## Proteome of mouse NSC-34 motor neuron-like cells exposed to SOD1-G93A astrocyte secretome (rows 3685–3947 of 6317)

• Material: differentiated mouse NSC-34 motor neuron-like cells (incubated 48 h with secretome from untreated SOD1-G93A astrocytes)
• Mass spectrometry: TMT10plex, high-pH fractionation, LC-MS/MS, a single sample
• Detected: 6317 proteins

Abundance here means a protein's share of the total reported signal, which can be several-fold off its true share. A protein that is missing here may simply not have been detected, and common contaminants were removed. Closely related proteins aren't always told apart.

| Rank | Gene | Name | Amount (ppm) |
| --- | --- | --- | --- |
| 3685 | Eny2 | Transcription and mRNA export factor ENY2 | 57 |
| 3686 | CHPF2 | MCG16489, isoform CRA_a | 57 |
| 3687 | Dpcd | Protein DPCD | 57 |
| 3688 | Stard5 | StAR-related lipid transfer protein 5 | 57 |
| 3689 | Chmp1b1 | Charged multivesicular body protein 1B1 | 57 |
| 3690 | ATP5D | ATP synthase subunit delta, mitochondrial | 57 |
| 3691 | Atp1b3 | Sodium/potassium-transporting ATPase subunit beta-3 | 57 |
| 3692 | Plxnb1 | Plexin-B1 | 57 |
| 3693 | Cog1 | Conserved oligomeric Golgi complex subunit 1 | 57 |
| 3694 | Chchd4 | Mitochondrial intermembrane space import and assembly protein 40 | 57 |
| 3695 | BAIAP2 | Brain-specific angiogenesis inhibitor 1-associated protein 2 | 57 |
| 3696 | Nudt9 | ADP-ribose pyrophosphatase, mitochondrial | 57 |
| 3697 | FRMD4A | FERM domain-containing protein 4A | 57 |
| 3698 | Cnot11 | CCR4-NOT transcription complex subunit 11 | 57 |
| 3699 | Actr3b | Actin-related protein 3B | 57 |
| 3700 | RNF13 | E3 ubiquitin-protein ligase RNF13 | 57 |
| 3701 | Srek1 | Splicing regulatory glutamine/lysine-rich protein 1 | 57 |
| 3702 | Ap1g2 | AP-1 complex subunit gamma-like 2 | 57 |
| 3703 | Ubqln2 | Ubiquilin-2 | 57 |
| 3704 | Ints6 | Integrator complex subunit 6 | 57 |
| 3705 | Gga1 | ADP-ribosylation factor-binding protein GGA1 | 57 |
| 3706 | MED25 | Mediator of RNA polymerase II transcription subunit 25 | 57 |
| 3707 | Denr | Density-regulated protein | 57 |
| 3708 | Cnpy3 | Protein canopy homolog 3 | 57 |
| 3709 | Mdp1 | Magnesium-dependent phosphatase 1 | 57 |
| 3710 | Micu3 | Calcium uptake protein 3, mitochondrial | 57 |
| 3711 | Man2b1 | Lysosomal alpha-mannosidase | 57 |
| 3712 | Smg7 | Nonsense-mediated mRNA decay factor SMG7 | 57 |
| 3713 | SP1 | Trans-acting transcription factor 1 | 57 |
| 3714 | PRPSAP1 | MCG6846, isoform CRA_c | 57 |
| 3715 | Cadm4 | Cell adhesion molecule 4 | 57 |
| 3716 | Nxn | Nucleoredoxin | 57 |
| 3717 | Ppp2r5a | Serine/threonine-protein phosphatase 2A 56 kDa regulatory subunit alpha isoform | 57 |
| 3718 | Wasf2 | Actin-binding protein WASF2 | 57 |
| 3719 | Sh2b1 | SH2B adapter protein 1 | 57 |
| 3720 | PANK3 | Pantothenate kinase 3 | 56 |
| 3721 | Cdk16 | Cyclin-dependent kinase 16 | 56 |
| 3722 | Slc25a46 | Mitochondrial outer membrane protein SLC25A46 | 56 |
| 3723 | MBD3 | Methyl-CpG-binding domain protein 3 | 56 |
| 3724 | Rpp30 | Ribonuclease P protein subunit p30 | 56 |
| 3725 | Padi2 | Protein-arginine deiminase type-2 | 56 |
| 3726 | Luzp1 | Leucine zipper protein 1 | 56 |
| 3727 | TLE3 | Transducin-like enhancer protein 3 | 56 |
| 3728 | TAF6L | TAF6-like RNA polymerase II p300/CBP-associated factor-associated factor 65 kDa subunit 6L | 56 |
| 3729 | Zyg11b | Protein zyg-11 homolog B | 56 |
| 3730 | Itch | E3 ubiquitin-protein ligase Itchy | 56 |
| 3731 | Fam50a | Protein FAM50A | 56 |
| 3732 | Ilvbl | 2-hydroxyacyl-CoA lyase 2 | 56 |
| 3733 | Gba2 | Non-lysosomal glucosylceramidase | 56 |
| 3734 | Ostf1 | Osteoclast-stimulating factor 1 | 56 |
| 3735 | Khdc4 | Protein 2810403A07Rik | 56 |
| 3736 | LRRC57 | Leucine rich repeat containing 57 | 56 |
| 3737 | VAMP8 | Vesicle-associated membrane protein 8 | 56 |
| 3738 | Msmo1 | Methylsterol monooxygenase 1 | 56 |
| 3739 | Ehd2 | EH domain-containing protein 2 | 56 |
| 3740 | Ankrd44 | Serine/threonine-protein phosphatase 6 regulatory ankyrin repeat subunit B | 56 |
| 3741 | Lyn | Tyrosine-protein kinase Lyn | 56 |
| 3742 | WDR62 | WD repeat-containing protein 62 | 56 |
| 3743 | Keap1 | Kelch-like ECH-associated protein 1 | 56 |
| 3744 | Upp1 | Uridine phosphorylase 1 | 56 |
| 3745 | Lpp | Lipoma-preferred partner homolog | 56 |
| 3746 | Mettl26 | Methyltransferase-like 26 | 56 |
| 3747 | CREBBP | CREB-binding protein | 56 |
| 3748 | APPL2 | DCC-interacting protein 13-beta | 56 |
| 3749 | Pnisr | Arginine/serine-rich protein PNISR | 56 |
| 3750 | Araf | Serine/threonine-protein kinase A-Raf | 55 |
| 3751 | Nhlrc3 | NHL repeat-containing protein 3 | 55 |
| 3752 | SYT1 | Synaptotagmin I | 55 |
| 3753 | Cemip | Cell migration-inducing and hyaluronan-binding protein | 55 |
| 3754 | Thtpa | Thiamine-triphosphatase | 55 |
| 3755 | RSBN1L | MCG120108, isoform CRA_a | 55 |
| 3756 | Riox2 | Ribosomal oxygenase 2 | 55 |
| 3757 | Cfap20 | Cilia- and flagella-associated protein 20 | 55 |
| 3758 | Cggbp1 | CGG triplet repeat-binding protein 1 | 55 |
| 3759 | Fv4 | Retrovirus-related Env polyprotein from Fv-4 locus | 55 |
| 3760 | Pcf11 | Pre-mRNA cleavage complex 2 protein Pcf11 | 55 |
| 3761 | Adi1 | Acireductone dioxygenase | 55 |
| 3762 | Meak7 | MTOR-associated protein MEAK7 | 55 |
| 3763 | Tbc1d22a | TBC1 domain family member 22A | 55 |
| 3764 | Rmc1 | Protein 3110002H16Rik | 55 |
| 3765 | Sptlc1 | Serine palmitoyltransferase 1 | 55 |
| 3766 | Ogfr | Opioid growth factor receptor | 55 |
| 3767 | Ybx1 | Y-box-binding protein 1 | 55 |
| 3768 | NIP7 | 60S ribosome subunit biogenesis protein NIP7 homolog | 55 |
| 3769 | Npr2 | Atrial natriuretic peptide receptor 2 | 55 |
| 3770 | PAPD5 | Non-canonical poly(A) RNA polymerase PAPD5 | 55 |
| 3771 | ARRB2 | Arrestin, beta 2 | 55 |
| 3772 | Q8VE95 | UPF0598 protein C8orf82 homolog | 55 |
| 3773 | Shprh | E3 ubiquitin-protein ligase SHPRH | 55 |
| 3774 | Ift172 | Intraflagellar transport protein 172 homolog | 55 |
| 3775 | Ttc5 | Tetratricopeptide repeat protein 5 | 55 |
| 3776 | CERS6 | Ceramide synthase 6 | 55 |
| 3777 | Rpl35 | Large ribosomal subunit protein uL29 | 55 |
| 3778 | Fbxo7 | F-box only protein 7 | 55 |
| 3779 | Slc25a51 | Mitochondrial nicotinamide adenine dinucleotide transporter SLC25A51 | 55 |
| 3780 | Tmem41b | Transmembrane protein 41B | 55 |
| 3781 | Dcun1d5 | DCN1-like protein 5 | 55 |
| 3782 | Commd3 | COMM domain-containing protein 3 | 55 |
| 3783 | Ccdc6 | Coiled-coil domain-containing protein 6 | 55 |
| 3784 | Tap1 | Antigen peptide transporter 1 | 55 |
| 3785 | SUMF1 | Sulfatase-modifying factor 1 | 55 |
| 3786 | Rcn3 | Reticulocalbin-3 | 55 |
| 3787 | Slc35f6 | Solute carrier family 35 member F6 | 55 |
| 3788 | SARAF | Store-operated calcium entry-associated regulatory factor | 54 |
| 3789 | NRBP1 | Nuclear receptor-binding protein | 54 |
| 3790 | Exosc3 | Exosome complex component RRP40 | 54 |
| 3791 | Pex14 | Peroxisomal membrane protein PEX14 | 54 |
| 3792 | Plxna4 | Plexin-A4 | 54 |
| 3793 | Acp2 | Lysosomal acid phosphatase | 54 |
| 3794 | TMEM186 | RIKEN cDNA 4432406C05 | 54 |
| 3795 | Dnajc16 | DnaJ homolog subfamily C member 16 | 54 |
| 3796 | EPB41 | Protein 4.1 | 54 |
| 3797 | ARHGEF10L | Rho guanine nucleotide exchange factor 10-like protein | 54 |
| 3798 | Katnal1 | Katanin p60 ATPase-containing subunit A-like 1 | 54 |
| 3799 | EML1 | Echinoderm microtubule-associated protein-like 1 | 54 |
| 3800 | Rere | Arginine-glutamic acid dipeptide repeats protein | 54 |
| 3801 | Fbxw11 | F-box/WD repeat-containing protein 11 | 54 |
| 3802 | Usp38 | Ubiquitin carboxyl-terminal hydrolase 38 | 54 |
| 3803 | Daam1 | Disheveled-associated activator of morphogenesis 1 | 54 |
| 3804 | Cbs | Cystathionine beta-synthase | 54 |
| 3805 | SNX3 | Sorting nexin 3 | 54 |
| 3806 | Luc7l | Putative RNA-binding protein Luc7-like 1 | 54 |
| 3807 | Gnai2 | Guanine nucleotide-binding protein G(i) subunit alpha-2 | 54 |
| 3808 | Gnpda1 | Glucosamine-6-phosphate deaminase 1 | 54 |
| 3809 | Trip10 | Cdc42-interacting protein 4 | 54 |
| 3810 | MARS2 | Methionine--tRNA ligase, mitochondrial | 54 |
| 3811 | Stau2 | Double-stranded RNA-binding protein Staufen homolog 2 | 54 |
| 3812 | DCLK2 | Serine/threonine-protein kinase DCLK2 | 54 |
| 3813 | Fblim1 | Filamin-binding LIM protein 1 | 54 |
| 3814 | Rasa2 | Ras GTPase-activating protein 2 | 54 |
| 3815 | RAD17 | Cell cycle checkpoint protein RAD17 | 54 |
| 3816 | Atp6v0a2 | V-type proton ATPase 116 kDa subunit a 2 | 54 |
| 3817 | Sts | Steryl-sulfatase | 54 |
| 3818 | Zc2hc1a | Zinc finger C2HC domain-containing protein 1A | 54 |
| 3819 | Vti1b | Vesicle transport through interaction with t-SNAREs homolog 1B | 54 |
| 3820 | Endod1 | Endonuclease domain-containing 1 protein | 54 |
| 3821 | Pus7l | Pseudouridylate synthase PUS7L | 54 |
| 3822 | Gmip | GEM-interacting protein | 54 |
| 3823 | Acox3 | Peroxisomal acyl-coenzyme A oxidase 3 | 53 |
| 3824 | ZC3HC1 | Nuclear-interacting partner of ALK | 53 |
| 3825 | RAB30 | RAB30, member RAS oncogene family, isoform CRA_a | 53 |
| 3826 | Epm2aip1 | EPM2A-interacting protein 1 | 53 |
| 3827 | Tarbp2 | RISC-loading complex subunit TARBP2 | 53 |
| 3828 | Prkce | Protein kinase C epsilon type | 53 |
| 3829 | Slc6a6 | Sodium- and chloride-dependent taurine transporter | 53 |
| 3830 | MRC1 | Macrophage mannose receptor 1 | 53 |
| 3831 | Ccdc124 | Coiled-coil domain-containing protein 124 | 53 |
| 3832 | MALSU1 |  | 53 |
| 3833 | Zfp326 | DBIRD complex subunit ZNF326 | 53 |
| 3834 | Msi2 | RNA-binding protein Musashi homolog 2 | 53 |
| 3835 | Ptgr2 | Prostaglandin reductase 2 | 53 |
| 3836 | Kiaa0319l | Dyslexia-associated protein KIAA0319-like protein | 53 |
| 3837 | CENPE | Centromere-associated protein E | 53 |
| 3838 | ADPGK | ADP-dependent glucokinase | 53 |
| 3839 | ATP8A1 | Phospholipid-transporting ATPase | 53 |
| 3840 | BTF3L4 | Transcription factor BTF3 | 53 |
| 3841 | DZIP3 | E3 ubiquitin-protein ligase DZIP3 | 53 |
| 3842 | RAB5B | RAB5B, member RAS oncogene family | 53 |
| 3843 | Acaa2 | 3-ketoacyl-CoA thiolase, mitochondrial | 53 |
| 3844 | URI1 | Unconventional prefoldin RPB5 interactor | 53 |
| 3845 | Steep1 | STING ER exit protein | 53 |
| 3846 | Atp5mk | ATP synthase F(0) complex subunit k, mitochondrial | 53 |
| 3847 | Nfrkb | Nuclear factor related to kappa-B-binding protein | 53 |
| 3848 | LACTB | Lactamase, beta | 53 |
| 3849 | DFNA5 | Non-syndromic hearing impairment protein 5 homolog | 53 |
| 3850 | Npepl1 | Probable aminopeptidase NPEPL1 | 53 |
| 3851 | VPS25 | Vacuolar protein-sorting-associated protein 25 | 53 |
| 3852 | Ccdc134 | Coiled-coil domain-containing protein 134 | 53 |
| 3853 | Pak4 | Serine/threonine-protein kinase PAK 4 | 53 |
| 3854 | AKTIP | AKT-interacting protein | 53 |
| 3855 | Grn | Progranulin | 53 |
| 3856 | Ibtk | Inhibitor of Bruton tyrosine kinase | 53 |
| 3857 | Ndufb7 | NADH dehydrogenase [ubiquinone] 1 beta subcomplex subunit 7 | 53 |
| 3858 | Srcap | Protein Srcap | 53 |
| 3859 | Ap1s1 | AP-1 complex subunit sigma-1A | 53 |
| 3860 | Zmym4 | Zinc finger MYM-type protein 4 | 53 |
| 3861 | C9orf72 | Guanine nucleotide exchange factor C9orf72 homolog | 53 |
| 3862 | Ube2l6 | Ubiquitin/ISG15-conjugating enzyme E2 L6 | 53 |
| 3863 | Ndufaf4 | NADH dehydrogenase [ubiquinone] 1 alpha subcomplex assembly factor 4 | 52 |
| 3864 | Basp1 | Brain acid soluble protein 1 | 52 |
| 3865 | Tbc1d1 | TBC1 domain family member 1 | 52 |
| 3866 | Acy3 | N-acyl-aromatic-L-amino acid amidohydrolase (carboxylate-forming) | 52 |
| 3867 | Ogfod3 | 2-oxoglutarate and iron-dependent oxygenase domain-containing protein 3 | 52 |
| 3868 | Fkbp1a | Peptidyl-prolyl cis-trans isomerase FKBP1A | 52 |
| 3869 | PAFAH2 | Platelet-activating factor acetylhydrolase 2, cytoplasmic | 52 |
| 3870 | Tollip | Toll-interacting protein | 52 |
| 3871 | Kif5a | Kinesin heavy chain isoform 5A | 52 |
| 3872 | Ociad1 | OCIA domain-containing protein 1 | 52 |
| 3873 | Apip | Methylthioribulose-1-phosphate dehydratase | 52 |
| 3874 | Hebp2 | Heme-binding protein 2 | 52 |
| 3875 | Kank1 | KN motif and ankyrin repeat domains 1 | 52 |
| 3876 | STXBP5 | Syntaxin-binding protein 5 | 52 |
| 3877 | INTS9 | Integrator complex subunit 9 | 52 |
| 3878 | Clvs1 | Clavesin-1 | 52 |
| 3879 | DHDDS | Ditrans,polycis-polyprenyl diphosphate synthase ((2E,6E)-farnesyl diphosphate specific) | 52 |
| 3880 | Phldb2 | Pleckstrin homology-like domain family B member 2 | 52 |
| 3881 | Crym | Ketimine reductase mu-crystallin | 52 |
| 3882 | Sirt2 | NAD-dependent protein deacetylase sirtuin-2 | 52 |
| 3883 | Romo1 | Reactive oxygen species modulator 1 | 52 |
| 3884 | Mfge8 | Lactadherin | 52 |
| 3885 | SLC44A1 | Choline transporter-like protein 1 | 52 |
| 3886 | Tor1aip2 | Torsin-1A-interacting protein 2 | 52 |
| 3887 | Plpp1 | Phospholipid phosphatase 1 | 52 |
| 3888 | Polr2h | DNA-directed RNA polymerases I, II, and III subunit RPABC3 | 52 |
| 3889 | TRIM56 | E3 ubiquitin-protein ligase TRIM56 | 52 |
| 3890 | NUP62 | Nuclear pore glycoprotein p62 | 52 |
| 3891 | Tap2 | Antigen peptide transporter 2 | 52 |
| 3892 | Hsd17b7 | 3-keto-steroid reductase/17-beta-hydroxysteroid dehydrogenase 7 | 52 |
| 3893 | Ankrd13a | Ankyrin repeat domain-containing protein 13A | 52 |
| 3894 | VPS13D | Protein Vps13d | 52 |
| 3895 | Kif22 | Kinesin-like protein KIF22 | 52 |
| 3896 | Wdr45b | WD repeat domain phosphoinositide-interacting protein 3 | 52 |
| 3897 | Stam2 | Signal transducing adapter molecule 2 | 52 |
| 3898 | Snap25 | Synaptosomal-associated protein 25 | 52 |
| 3899 | Mpp2 | MAGUK p55 subfamily member 2 | 52 |
| 3900 | Fsd1 | Fibronectin type III and SPRY domain-containing protein 1 | 52 |
| 3901 | Phyh | Phytanoyl-CoA dioxygenase, peroxisomal | 52 |
| 3902 | Gnpnat1 | Glucosamine 6-phosphate N-acetyltransferase | 51 |
| 3903 | SLMAP | Sarcolemmal membrane-associated protein | 51 |
| 3904 | Exosc5 | Exosome complex component RRP46 | 51 |
| 3905 | Haus4 | HAUS augmin-like complex subunit 4 | 51 |
| 3906 | Gtf3c6 | General transcription factor 3C polypeptide 6 | 51 |
| 3907 | Vasp | Vasodilator-stimulated phosphoprotein | 51 |
| 3908 | B4gat1 | Beta-1,4-glucuronyltransferase 1 | 51 |
| 3909 | FAM213A | Redox-regulatory protein FAM213A | 51 |
| 3910 | Arhgef18 | Rho guanine nucleotide exchange factor 18 | 51 |
| 3911 | Cdkn1b | Cyclin-dependent kinase inhibitor 1B | 51 |
| 3912 | Unc5b | Netrin receptor UNC5B | 51 |
| 3913 | Pole | DNA polymerase epsilon catalytic subunit A | 51 |
| 3914 | Ddr2 | Discoidin domain-containing receptor 2 | 51 |
| 3915 | QRICH1 | Glutamine-rich protein 1 | 51 |
| 3916 | PUS3 | tRNA pseudouridine synthase | 51 |
| 3917 | Angel2 | Protein angel homolog 2 | 51 |
| 3918 | KMT2B | Histone-lysine N-methyltransferase 2B | 51 |
| 3919 | CHD8 | Chromodomain-helicase-DNA-binding protein 8 | 51 |
| 3920 | ABCA2 | ATP-binding cassette sub-family A member 2 | 51 |
| 3921 | EDC3 | Enhancer of mRNA-decapping protein 3 | 51 |
| 3922 | Des | Desmin | 51 |
| 3923 | Sestd1 | SEC14 domain and spectrin repeat-containing protein 1 | 51 |
| 3924 | Tecpr1 | Tectonin beta-propeller repeat-containing protein 1 | 51 |
| 3925 | Chmp4b | Charged multivesicular body protein 4b | 51 |
| 3926 | Clp1 | Polyribonucleotide 5'-hydroxyl-kinase Clp1 | 51 |
| 3927 | HAX1 | HCLS1-associated protein X-1 | 51 |
| 3928 | Rpf1 | Ribosome production factor 1 | 51 |
| 3929 | Ppp2cb | Serine/threonine-protein phosphatase 2A catalytic subunit beta isoform | 51 |
| 3930 | THG1L | tRNA(His) guanylyltransferase | 51 |
| 3931 | Srp9 | Signal recognition particle 9 kDa protein | 51 |
| 3932 | Bola1 | BolA-like protein 1 | 51 |
| 3933 | Kdm5c | Lysine-specific demethylase 5C | 51 |
| 3934 | SERHL | Serine hydrolase-like protein | 51 |
| 3935 | DHX16 | DEAH (Asp-Glu-Ala-His) box polypeptide 16, isoform CRA_a | 51 |
| 3936 | RASAL2 | Protein Rasal2 | 51 |
| 3937 | Npm3 | Nucleoplasmin-3 | 51 |
| 3938 | DROSHA | Ribonuclease 3 | 51 |
| 3939 | Rin1 | Ras and Rab interactor 1 | 51 |
| 3940 | Stk11 | Serine/threonine-protein kinase STK11 | 51 |
| 3941 | Pafah1b2 | Platelet-activating factor acetylhydrolase IB subunit alpha2 | 51 |
| 3942 | Dlg4 | Disks large homolog 4 | 51 |
| 3943 | Apool | MICOS complex subunit Mic27 | 51 |
| 3944 | CHN2 | Beta-chimaerin | 50 |
| 3945 | Psmb10 | Proteasome subunit beta type-10 | 50 |
| 3946 | Nek7 | Serine/threonine-protein kinase Nek7 | 50 |
| 3947 | ECE2 | Endothelin-converting enzyme 2 | 50 |